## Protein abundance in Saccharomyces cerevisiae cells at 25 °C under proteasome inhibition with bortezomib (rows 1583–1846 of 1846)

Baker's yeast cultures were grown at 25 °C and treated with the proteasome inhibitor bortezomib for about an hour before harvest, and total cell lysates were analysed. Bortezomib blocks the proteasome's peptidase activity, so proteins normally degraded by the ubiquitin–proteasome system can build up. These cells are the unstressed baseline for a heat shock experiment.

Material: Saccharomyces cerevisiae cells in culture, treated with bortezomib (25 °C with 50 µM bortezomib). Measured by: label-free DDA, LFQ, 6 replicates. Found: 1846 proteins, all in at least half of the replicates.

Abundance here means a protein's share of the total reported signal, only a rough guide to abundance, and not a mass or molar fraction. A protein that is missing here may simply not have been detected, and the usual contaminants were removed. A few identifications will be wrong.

| gene | name | abundance (ppm) | seen in |
| --- | --- | --- | --- |
| COG6 | Conserved oligomeric Golgi complex subunit 6 | 13 | 6/6 |
| TPS2 | Trehalose-phosphatase | 13 | 5/6 |
| SEC1 | Protein transport protein SEC1 | 13 | 6/6 |
| YER152C | Uncharacterized protein YER152C | 13 | 5/6 |
| HAT1 | Histone acetyltransferase type B catalytic subunit | 13 | 4/6 |
| BLM10 | Proteasome activator BLM10 | 13 | 6/6 |
| RPM2 | Ribonuclease P protein component, mitochondrial | 13 | 6/6 |
| PIK1 | Phosphatidylinositol 4-kinase PIK1 | 13 | 6/6 |
| SMD1 | Small nuclear ribonucleoprotein Sm D1 | 13 | 6/6 |
| TRE1 | Uncharacterized protein TRE1 | 13 | 5/6 |
| SLT2 | Mitogen-activated protein kinase SLT2/MPK1 | 13 | 6/6 |
| ENA5/ENA2/ENA1 | Sodium/potassium exporting P-type ATPase 5 | 13 | 4/6 |
| RPB5 | DNA-directed RNA polymerases I, II, and III subunit RPABC1 | 13 | 6/6 |
| YJL049W | Uncharacterized protein YJL049W | 13 | 5/6 |
| MON2 | Protein MON2 | 13 | 6/6 |
| CHO2 | Phosphatidylethanolamine N-methyltransferase | 13 | 6/6 |
| FAL1 | ATP-dependent RNA helicase FAL1 | 13 | 6/6 |
| ARP7 | Actin-related protein 7 | 13 | 6/6 |
| COQ6 | Ubiquinone biosynthesis monooxygenase COQ6, mitochondrial | 13 | 4/6 |
| MSC6 | Meiotic sister-chromatid recombination protein 6, mitochondrial | 13 | 4/6 |
| SMF3 | Iron transporter SMF3 | 13 | 3/6 |
| ASK1 | DASH complex subunit ASK1 | 13 | 5/6 |
| TFB6 | General transcription and DNA repair factor IIH subunit TFB6 | 13 | 6/6 |
| BYE1 | Transcription factor BYE1 | 13 | 4/6 |
| SWI6 | Regulatory protein SWI6 | 13 | 5/6 |
| VPS53 | Vacuolar protein sorting-associated protein 53 | 13 | 6/6 |
| YSH1 | Endoribonuclease YSH1 | 13 | 6/6 |
| OCA4 | Protein OCA4 | 13 | 6/6 |
| YGP1 | Protein YGP1 | 12 | 6/6 |
| POL2 | DNA polymerase epsilon catalytic subunit A | 12 | 5/6 |
| YPD1 | Phosphorelay intermediate protein YPD1 | 12 | 4/6 |
| NUT1 | Mediator of RNA polymerase II transcription subunit 5 | 12 | 6/6 |
| RCM1 | 25S rRNA (cytosine(2278)-C(5))-methyltransferase | 12 | 5/6 |
| NOC4 | Nucleolar complex protein 4 | 12 | 5/6 |
| BUR2 | Protein BUR2 | 12 | 6/6 |
| KRE5 | Killer toxin-resistance protein 5 | 12 | 6/6 |
| CDC14 | Tyrosine-protein phosphatase CDC14 | 12 | 3/6 |
| RFC1 | Replication factor C subunit 1 | 12 | 6/6 |
| MCM7 | DNA replication licensing factor MCM7 | 12 | 6/6 |
| NCA2 | Nuclear control of ATPase protein 2 | 12 | 6/6 |
| LAA1 | AP-1 accessory protein LAA1 | 12 | 6/6 |
| UTP5 | U3 small nucleolar RNA-associated protein 5 | 12 | 6/6 |
| DHR2 | Probable ATP-dependent RNA helicase DHR2 | 12 | 6/6 |
| ACL4 | Assembly chaperone of RPL4 | 12 | 3/6 |
| KIN28 | Serine/threonine-protein kinase KIN28 | 12 | 6/6 |
| OSH2 | Oxysterol-binding protein homolog 2 | 12 | 6/6 |
| RRP40 | Exosome complex component RRP40 | 12 | 5/6 |
| RPC31 | DNA-directed RNA polymerase III subunit RPC7 | 12 | 6/6 |
| FMP10 | Uncharacterized mitochondrial membrane protein FMP10 | 12 | 6/6 |
| SNU71 | U1 small nuclear ribonucleoprotein component SNU71 | 12 | 6/6 |
| PTM1 | Membrane protein PTM1 | 12 | 5/6 |
| TYW3 | tRNA wybutosine-synthesizing protein 3 | 12 | 6/6 |
| RPB8 | DNA-directed RNA polymerases I, II, and III subunit RPABC3 | 11 | 6/6 |
| ARG5,6 | Protein ARG5,6, mitochondrial | 11 | 5/6 |
| ISW2 | ISWI chromatin-remodeling complex ATPase ISW2 | 11 | 3/6 |
| HSE1 | Class E vacuolar protein-sorting machinery protein HSE1 | 11 | 4/6 |
| LEC1 | PX domain-containing protein LEC1 | 11 | 6/6 |
| PRP9 | Pre-mRNA-splicing factor PRP9 | 11 | 6/6 |
| RTT107 | Regulator of Ty1 transposition protein 107 | 11 | 6/6 |
| SYC1 | Protein SYC1 | 11 | 6/6 |
| ECM25 | Protein ECM25 | 11 | 6/6 |
| VHR1 | Transcription factor VHR1 | 11 | 5/6 |
| PPM2 | tRNA wybutosine-synthesizing protein 4 | 11 | 5/6 |
| PSP1 | Protein PSP1 | 11 | 4/6 |
| NCS6 | Cytoplasmic tRNA 2-thiolation protein 1 | 11 | 5/6 |
| MRH4 | ATP-dependent RNA helicase MRH4, mitochondrial | 11 | 6/6 |
| COY1 | Protein CASP | 11 | 6/6 |
| BRN1 | Condensin complex subunit 2 | 11 | 6/6 |
| GPM2 | Phosphoglycerate mutase 2 | 11 | 4/6 |
| ABZ1 | Aminodeoxychorismate synthase | 11 | 4/6 |
| ECM2 | Pre-mRNA-splicing factor SLT11 | 11 | 5/6 |
| YRF1-4/YRF1-8/YRF1-5/… | Y' element ATP-dependent helicase protein 1 copy 4 | 11 | 6/6 |
| RNA14 | mRNA 3'-end-processing protein RNA14 | 11 | 5/6 |
| YOS1 | Protein transport protein YOS1 | 10 | 6/6 |
| TAF12 | SAGA complex/transcription factor TFIID complex subunit TAF12 | 10 | 4/6 |
| CDC9 | DNA ligase 1 | 10 | 6/6 |
| CST6 | ATF/CREB activator 2 | 10 | 4/6 |
| SRL2 | Protein SRL2 | 10 | 5/6 |
| LMO1 | ELMO family protein LMO1 | 10 | 5/6 |
| PDP3 | NuA3 HAT complex component PDP3 | 10 | 5/6 |
| KAP122 | Importin beta-like protein KAP122 | 10 | 5/6 |
| ALY2 | Arrestin-related trafficking adapter 3 | 10 | 5/6 |
| LAM6 | Membrane-anchored lipid-binding protein LAM6 | 10 | 6/6 |
| SSL2 | General transcription and DNA repair factor IIH helicase/translocase subunit XPB/SSL2 | 10 | 5/6 |
| YVH1 | Tyrosine-protein phosphatase YVH1 | 10 | 4/6 |
| BSP1 | F-actin capping regulator BSP1 | 10 | 6/6 |
| UPF3 | Nonsense-mediated mRNA decay protein 3 | 10 | 6/6 |
| APL1 | AP-2 complex subunit beta | 9.9 | 4/6 |
| SFH5 | Phosphatidylinositol transfer protein SFH5 | 9.9 | 3/6 |
| GND2 | 6-phosphogluconate dehydrogenase, decarboxylating 2 | 9.9 | 5/6 |
| ADP1 | Probable ATP-dependent permease | 9.9 | 6/6 |
| SEA4 | SEH-associated protein 4 | 9.9 | 6/6 |
| TAF5 | SAGA complex/transcription factor TFIID complex subunit TAF5 | 9.9 | 3/6 |
| SOK2 | Protein SOK2 | 9.8 | 4/6 |
| URB2 | Nucleolar pre-ribosomal-associated protein 2 | 9.7 | 5/6 |
| SHQ1 | Protein SHQ1 | 9.7 | 5/6 |
| DPH1 | 2-(3-amino-3-carboxypropyl)histidine synthase subunit 1 | 9.6 | 6/6 |
| SAM35 | Sorting assembly machinery 35 kDa subunit | 9.5 | 6/6 |
| RSM19 | Small ribosomal subunit protein uS19m | 9.5 | 6/6 |
| SPB4 | ATP-dependent rRNA helicase SPB4 | 9.5 | 5/6 |
| CYT1 | Cytochrome c1, heme protein, mitochondrial | 9.5 | 3/6 |
| APS3 | AP-3 complex subunit sigma | 9.5 | 6/6 |
| KAR3 | Kinesin-like protein KAR3 | 9.5 | 5/6 |
| ECM38 | Glutathione hydrolase proenzyme | 9.5 | 5/6 |
| HIR2 | Protein HIR2 | 9.4 | 5/6 |
| FYV8 | Protein FYV8 | 9.4 | 5/6 |
| YBP1 | YAP1-binding protein 1 | 9.4 | 6/6 |
| RPA14 | DNA-directed RNA polymerase I subunit RPA14 | 9.4 | 4/6 |
| VPH2 | Vacuolar ATPase assembly integral membrane protein VPH2 | 9.3 | 6/6 |
| PMT1 | Dolichyl-phosphate-mannose--protein mannosyltransferase 1 | 9.3 | 5/6 |
| FAD1 | Flavin adenine dinucleotide synthase | 9.3 | 6/6 |
| MYO1 | Myosin-1 | 9.2 | 6/6 |
| VPS33 | Vacuolar protein sorting-associated protein 33 | 9.2 | 6/6 |
| UBA4 | Adenylyltransferase and sulfurtransferase UBA4 | 9.2 | 6/6 |
| RIM15 | Serine/threonine-protein kinase RIM15 | 9.2 | 6/6 |
| TAE1 | Alpha N-terminal protein methyltransferase 1 | 9.1 | 3/6 |
| SNU23 | 23 kDa U4/U6.U5 small nuclear ribonucleoprotein component | 9 | 6/6 |
| HYM1 | Protein HYM1 | 8.9 | 5/6 |
| ASK10 | Activator of SKN7 protein 10 | 8.9 | 5/6 |
| SQS1 | Protein SQS1 | 8.8 | 6/6 |
| TRM11 | tRNA (guanine(10)-N(2))-methyltransferase | 8.8 | 5/6 |
| SPC19 | DASH complex subunit SPC19 | 8.8 | 6/6 |
| ERV41 | ER-derived vesicles protein ERV41 | 8.8 | 6/6 |
| YDR109C | D-ribulokinase YDR109C | 8.7 | 3/6 |
| VPS41 | Vacuolar protein sorting-associated protein 41 | 8.7 | 6/6 |
| TAH18 | NADPH-dependent diflavin oxidoreductase 1 | 8.7 | 4/6 |
| NUP157 | Nucleoporin NUP157 | 8.7 | 4/6 |
| MSN5 | Protein MSN5 | 8.7 | 6/6 |
| SIC1 | Protein SIC1 | 8.6 | 5/6 |
| POL3 | DNA polymerase delta catalytic subunit | 8.6 | 6/6 |
| UTR1 | NAD(+) kinase | 8.5 | 5/6 |
| SAP155 | SIT4-associating protein SAP155 | 8.4 | 5/6 |
| YGR250C | Uncharacterized RNA-binding protein YGR250C | 8.4 | 5/6 |
| RXT2 | Transcriptional regulatory protein RXT2 | 8.4 | 3/6 |
| RNH70 | RNA exonuclease 1 | 8.3 | 6/6 |
| MET18 | DNA repair/transcription protein MET18/MMS19 | 8.3 | 6/6 |
| MHP1 | MAP-homologous protein 1 | 8.3 | 6/6 |
| YMR209C | Uncharacterized protein YMR209C | 8.3 | 5/6 |
| UBR1 | E3 ubiquitin-protein ligase UBR1 | 8.1 | 6/6 |
| NVJ2 | Nucleus-vacuole junction protein 2 | 8.1 | 6/6 |
| PST1 | Cell wall mannoprotein PST1 | 8.1 | 6/6 |
| NOP15 | Ribosome biogenesis protein 15 | 8.1 | 4/6 |
| MPE1 | Protein MPE1 | 8.1 | 6/6 |
| RRP17 | Ribosomal RNA-processing protein 17 | 8 | 5/6 |
| GEA1 | ARF guanine-nucleotide exchange factor 1 | 8 | 6/6 |
| MUK1 | Protein MUK1 | 8 | 5/6 |
| MSN4 | Zinc finger protein MSN4 | 8 | 3/6 |
| ALG11 | GDP-Man:Man(3)GlcNAc(2)-PP-Dol alpha-1,2-mannosyltransferase | 8 | 6/6 |
| NAF1 | H/ACA ribonucleoprotein complex non-core subunit NAF1 | 7.9 | 6/6 |
| FMC1 | ATP synthase assembly factor FMC1, mitochondrial | 7.8 | 4/6 |
| EFM4 | Protein-lysine N-methyltransferase EFM4 | 7.8 | 4/6 |
| ARP2 | Actin-related protein 2 | 7.8 | 3/6 |
| UTP30 | Ribosome biogenesis protein UTP30 | 7.8 | 6/6 |
| DPB2 | DNA polymerase epsilon subunit B | 7.7 | 6/6 |
| RSA1 | Ribosome assembly 1 protein | 7.7 | 5/6 |
| TEL2 | Telomere length regulation protein TEL2 | 7.6 | 5/6 |
| YPK3 | Serine/threonine-protein kinase YPK3 | 7.6 | 6/6 |
| SCY1 | Protein kinase-like protein SCY1 | 7.6 | 5/6 |
| MRM1 | rRNA methyltransferase 1, mitochondrial | 7.6 | 5/6 |
| MGS1 | DNA-dependent ATPase MGS1 | 7.5 | 4/6 |
| YIL108W | Putative zinc metalloproteinase YIL108W | 7.5 | 6/6 |
| UTP21 | U3 small nucleolar RNA-associated protein 21 | 7.5 | 4/6 |
| RAD52 | DNA repair and recombination protein RAD52 | 7.4 | 5/6 |
| NST1 | Stress response protein NST1 | 7.4 | 4/6 |
| ATG21 | Autophagy-related protein 21 | 7.3 | 4/6 |
| TAF1 | Transcription initiation factor TFIID subunit 1 | 7.3 | 6/6 |
| TIP20 | Protein transport protein TIP20 | 7.3 | 6/6 |
| RTG2 | Retrograde regulation protein 2 | 7.2 | 3/6 |
| BUR6 | Negative cofactor 2 complex subunit alpha | 7.1 | 4/6 |
| SEC10 | Exocyst complex component SEC10 | 7.1 | 6/6 |
| AVT7 | Vacuolar amino acid transporter 7 | 7.1 | 5/6 |
| SCD5 | Protein SCD5 | 7.1 | 6/6 |
| ECM32 | Putative ATP-dependent RNA helicase ECM32 | 7 | 6/6 |
| CIT2 | Citrate synthase, peroxisomal | 6.9 | 6/6 |
| REX3 | RNA exonuclease 3 | 6.8 | 6/6 |
| RSC6 | Chromatin structure-remodeling complex protein RSC6 | 6.8 | 4/6 |
| ESC2 | Protein ESC2 | 6.7 | 4/6 |
| HOT1 | High-osmolarity-induced transcription protein 1 | 6.7 | 6/6 |
| NQM1 | Transaldolase NQM1 | 6.7 | 5/6 |
| CHD1 | Chromo domain-containing protein 1 | 6.7 | 5/6 |
| MCT1 | Malonyl CoA-acyl carrier protein transacylase, mitochondrial | 6.7 | 6/6 |
| NMD2 | Nonsense-mediated mRNA decay protein 2 | 6.6 | 5/6 |
| NUP120 | Nucleoporin NUP120 | 6.6 | 6/6 |
| YOR1 | Oligomycin resistance ATP-dependent permease YOR1 | 6.5 | 5/6 |
| PDC5 | Pyruvate decarboxylase isozyme 2 | 6.5 | 4/6 |
| DAP2 | Dipeptidyl aminopeptidase B | 6.5 | 4/6 |
| RNH1 | Ribonuclease H | 6.5 | 6/6 |
| SPC42 | Spindle pole body component SPC42 | 6.5 | 4/6 |
| BDH1 | (R,R)-butanediol dehydrogenase | 6.4 | 3/6 |
| ANP1 | Mannan polymerase II complex ANP1 subunit | 6.4 | 3/6 |
| CCR4 | CCR4-Not complex 3'-5'-exoribonuclease subunit Ccr4 | 6.3 | 5/6 |
| SEC8 | Exocyst complex component SEC8 | 6.1 | 5/6 |
| ERG11 | Lanosterol 14-alpha demethylase CYP51 | 6.1 | 6/6 |
| ATG40 | Autophagy-related protein 40 | 6.1 | 6/6 |
| SRB7 | Mediator of RNA polymerase II transcription subunit 21 | 6.1 | 4/6 |
| VTC3 | Vacuolar transporter chaperone 3 complex subunit 3 | 6 | 3/6 |
| MSK1 | Lysine--tRNA ligase, mitochondrial | 5.9 | 6/6 |
| AIF1 | Apoptosis-inducing factor 1 | 5.9 | 4/6 |
| CTP1 | Tricarboxylate transport protein | 5.9 | 5/6 |
| PBP2 | PAB1-binding protein 2 | 5.8 | 4/6 |
| SGF73 | SAGA complex subunit SGF73 | 5.8 | 5/6 |
| YLF2 | Obg-like ATPase homolog | 5.7 | 6/6 |
| PEP3 | Vacuolar membrane protein PEP3 | 5.7 | 5/6 |
| PIB2 | Glutamine sensor PIB2 | 5.7 | 3/6 |
| MNS1 | Endoplasmic reticulum mannosyl-oligosaccharide 1,2-alpha-mannosidase | 5.7 | 4/6 |
| GPA2 | Guanine nucleotide-binding protein alpha-2 subunit | 5.5 | 5/6 |
| NUP100 | Nucleoporin NUP100/NSP100 | 5.4 | 3/6 |
| NTA1 | Protein N-terminal amidase | 5.4 | 5/6 |
| YMR31 | Alpha-ketoglutarate dehydrogenase subunit 4, mitochondrial | 5.2 | 3/6 |
| FOL1 | Folic acid synthesis protein FOL1 | 5.1 | 3/6 |
| PRP2 | Pre-mRNA-splicing factor ATP-dependent RNA helicase-like protein PRP2 | 5.1 | 6/6 |
| ADO1 | Adenosine kinase | 5 | 6/6 |
| MRPS17 | Small ribosomal subunit protein uS17m | 5 | 4/6 |
| REF2 | RNA end formation protein 2 | 5 | 3/6 |
| SKG6 | Protein SKG6 | 4.9 | 4/6 |
| YHR112C | Uncharacterized trans-sulfuration enzyme YHR112C | 4.9 | 3/6 |
| BRF1 | Transcription factor IIIB 70 kDa subunit | 4.9 | 3/6 |
| EMP24 | Endosomal protein P24B | 4.8 | 4/6 |
| PDR12 | ATP-dependent permease PDR12 | 4.8 | 4/6 |
| MFB1 | Mitochondrial F-box protein MFB1 | 4.7 | 6/6 |
| DIB1 | Spliceosomal protein DIB1 | 4.7 | 6/6 |
| NPL4 | Nuclear protein localization protein 4 | 4.5 | 4/6 |
| TGL4 | Triacylglycerol lipase 4 | 4.5 | 3/6 |
| DRN1 | CWF19-like protein DRN1 | 4.4 | 4/6 |
| ORC3 | Origin recognition complex subunit 3 | 4.3 | 4/6 |
| RQT4 | RQC trigger complex subunit RQT4 | 4.3 | 4/6 |
| SKY1 | Serine/threonine-protein kinase SKY1 | 4.3 | 3/6 |
| NTE1 | Lysophospholipase NTE1 | 4.2 | 3/6 |
| DUN1 | DNA damage response protein kinase DUN1 | 4.1 | 6/6 |
| SPT7 | SAGA complex subunit SPT7 | 4 | 3/6 |
| CDC4 | Cell division control protein 4 | 3.9 | 3/6 |
| HRD3 | ERAD-associated E3 ubiquitin-protein ligase component HRD3 | 3.9 | 3/6 |
| GEP7 | Genetic interactor of prohibitin 7, mitochondrial | 3.8 | 3/6 |
| SEG1 | Eisosome protein SEG1 | 3.8 | 3/6 |
| MTM1 | Mitochondrial carrier protein MTM1 | 3.8 | 5/6 |
| VPS35 | Vacuolar protein sorting-associated protein 35 | 3.8 | 4/6 |
| BUD27 | Bud site selection protein 27 | 3.7 | 3/6 |
| VPS9 | Vacuolar protein sorting-associated protein 9 | 3.6 | 3/6 |
| YAK1 | Dual specificity protein kinase YAK1 | 3.6 | 3/6 |
| FHL1 | Pre-rRNA-processing protein FHL1 | 3.5 | 3/6 |
| SPC25 | Kinetochore protein SPC25 | 3.5 | 3/6 |
| SKG3 | Protein SKG3 | 3.4 | 3/6 |
| PAN2 | PAN2-PAN3 deadenylation complex catalytic subunit PAN2 | 3.4 | 4/6 |
| GRS2 | Glycine--tRNA ligase 2 | 3.4 | 4/6 |
| ORC1 | Origin recognition complex subunit 1 | 3.3 | 3/6 |
| TFC6 | Transcription factor tau 91 kDa subunit | 3.3 | 4/6 |
| INO80 | Chromatin-remodeling ATPase INO80 | 3.2 | 5/6 |
| CDC34 | Ubiquitin-conjugating enzyme E2-34 kDa | 3 | 3/6 |
| YGL082W | Uncharacterized protein YGL082W | 3 | 3/6 |
| MET5 | Sulfite reductase [NADPH] subunit beta | 2.9 | 3/6 |
| ADA2 | SAGA complex subunit ADA2 | 2.7 | 4/6 |
| PEP5 | E3 ubiquitin-protein ligase PEP5 | 2.6 | 3/6 |
| LRG1 | Rho-GTPase-activating protein LRG1 | 2.6 | 6/6 |
| GDB1 | Glycogen debranching enzyme | 2.6 | 3/6 |
| TOR1 | Serine/threonine-protein kinase TOR1 | 2.4 | 3/6 |
| POL1 | DNA polymerase alpha catalytic subunit A | 2.3 | 4/6 |
| PSK1 | Serine/threonine-protein kinase PSK1 | 2 | 3/6 |
| GCR2 | Glycolytic genes transcriptional activator GCR2 | 1.8 | 3/6 |
| HAL5 | Serine/threonine-protein kinase HAL5 | 1.7 | 3/6 |
| VPS72 | Vacuolar protein sorting-associated protein 72 | 1.2 | 3/6 |
| RPS15 | Small ribosomal subunit protein uS19 | 0.91 | 6/6 |
| PRE1 | Proteasome subunit beta type-4 | 0.85 | 3/6 |
| MSH3 | DNA mismatch repair protein MSH3 | 0.47 | 3/6 |
| RPS10A/RPS10B | Small ribosomal subunit protein eS10A | 0.12 | 3/6 |